# exuT (Hexuronate transporter) in Escherichia coli

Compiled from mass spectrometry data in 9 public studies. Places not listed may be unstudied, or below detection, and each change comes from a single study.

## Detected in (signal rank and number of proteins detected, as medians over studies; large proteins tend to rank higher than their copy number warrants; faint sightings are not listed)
bdelloplasts (Escherichia coli with Bdellovibrio bacteriovorus): rank 430 of 670 (1 study)
cultured cells: rank 1500 of 2200 (5 studies, 560 to 1800)

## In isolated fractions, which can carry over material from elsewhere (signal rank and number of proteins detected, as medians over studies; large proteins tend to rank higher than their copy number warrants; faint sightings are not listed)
cultured cells, inclusion bodies: rank 340 of 1100 (1 study)

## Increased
Escherichia coli BW25113 cells grown in Mueller Hinton broth, stationary phase | tolC ybjP double deletion vs wild type, stationary phase | 1.7-fold (n=3)

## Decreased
Escherichia coli BW25113 cells grown anaerobically in LB with nitrate | 2,2'-dipyridyl (iron chelation) vs no chelator, in tusA deletion | quantified only in ΔtusA (n=3)

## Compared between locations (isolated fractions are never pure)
Escherichia coli K-12 MG1655 cells grown in LB to early stationary phase | Tris/Triton X-100-soluble fraction vs Tris-soluble fraction | quantified only in Triton-soluble (n=3)